Title: rsp-7, Probable splicing factor, arginine/serine-rich 7 in Caenorhabditis elegans [O01159]

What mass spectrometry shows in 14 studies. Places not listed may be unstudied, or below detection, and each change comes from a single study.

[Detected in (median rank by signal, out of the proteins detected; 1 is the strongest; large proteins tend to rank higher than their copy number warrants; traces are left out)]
  whole organism; no. 2600 of 5200 (2 studies, 2200 to 2900)
  L4 larva; no. 2800 of 6000 (1 study)
  whole animal; no. 2800 of 4700 (2 studies, 2700 to 2900)
  whole body; no. 3000 of 5200 (6 studies, 2500 to 3200)
  young adult; no. 3500 of 5400 (1 study)

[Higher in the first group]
  day 6 vs day 0, wild type, in insoluble protein aggregates from Caenorhabditis elegans: 5x (n=3)
  ufd-3 mutant vs wild type, in whole Caenorhabditis elegans worms: 3.2x (n=3)
  day 15 vs day 1 of adulthood, wild type, in whole adult C. elegans worms: 1.7x (n=4)

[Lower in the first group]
  200 µg/mL silica nanoparticles vs water mock control, in whole 4-day-old adult Caenorhabditis elegans EG1285 unc-47p::GFP GABAergic reporter worms: 1.9x (n=6)